Title: At1g33811 (GDSL esterase/lipase At1g33811) in Arabidopsis thaliana

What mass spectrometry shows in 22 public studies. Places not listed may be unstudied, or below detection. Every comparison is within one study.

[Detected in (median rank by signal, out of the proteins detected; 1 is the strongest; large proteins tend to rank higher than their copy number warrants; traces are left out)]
- leaf epidermis | #910 of 3700 (1 study)
- leaf epidermis (Arabidopsis thaliana with Fusarium graminearum) | #1000 of 3600 (1 study)
- shoot | #1500 of 6000 (3 studies, 1100 to 1900)
- seedling | #1700 of 4700 (9 studies, middle half 1600 to 2100)
- whole plant | #1800 of 5600 (4 studies, 1300 to 3300)
- rosette | #2500 of 4600 (2 studies, 2400 to 2600)

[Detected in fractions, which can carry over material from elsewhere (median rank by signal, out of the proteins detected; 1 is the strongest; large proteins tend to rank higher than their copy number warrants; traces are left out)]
- rosette, apoplast | #90 of 820 (1 study)
- leaf nuclei, nuclear extract | #380 of 1600 (1 study)

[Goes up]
- 24 h white light vs 0 h (etiolated) [whole seedlings of Arabidopsis thaliana Col-0 grown 3 days in the dark]: 3.5-fold (n=3)
- 48 h white light vs 0 h (etiolated) [whole seedlings of Arabidopsis thaliana Col-0 grown 3 days in the dark]: 5.7-fold (n=3)
- 72 h white light vs 0 h (etiolated) [whole seedlings of Arabidopsis thaliana Col-0 grown 3 days in the dark]: 5.4-fold (n=3)
- 96 h white light vs 0 h (etiolated) [whole seedlings of Arabidopsis thaliana Col-0 grown 3 days in the dark]: 5.3-fold (n=3)

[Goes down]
- cold acclimation vs non-acclimated [apoplastic cell wall-associated proteins extracted with CaCl2 from rosettes of Arabidopsis thaliana accession Col-0]: 1.9-fold (n=4)
- 150 mM NaCl for 2 days vs untreated, in Col-0 [seedlings of Arabidopsis thaliana Col-0]: 4.4-fold (n=3)
- 150 mM NaCl for 2 days vs untreated, in bes1-D [seedlings of Arabidopsis thaliana bes1-D mutant]: 2.3-fold (n=3)
- nitrogen starvation vs control with nitrogen [Arabidopsis thaliana Col-0 plants]: quantified only in control (n=4)
- nitrogen starvation vs control with nitrogen, in atg5 knockout [Arabidopsis thaliana plants]: 29-fold (n=4)
- nitrogen starvation vs control with nitrogen, in atg7 knockout [Arabidopsis thaliana plants]: 29-fold (n=4)
- nitrogen starvation vs control with nitrogen, in atg8 nine-gene mutant [Arabidopsis thaliana plants]: quantified only in atg8 control (n=4)

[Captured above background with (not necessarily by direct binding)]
- AtGRP7 RNA bait pull-down vs empty beads [AtGRP7 RNA-bait pull-downs from nuclear protein extract of Arabidopsis thaliana seedlings vs empty-bead pull-downs from nuclear protein extract of Arabidopsis thaliana seedlings]: 3.4-fold (n=4)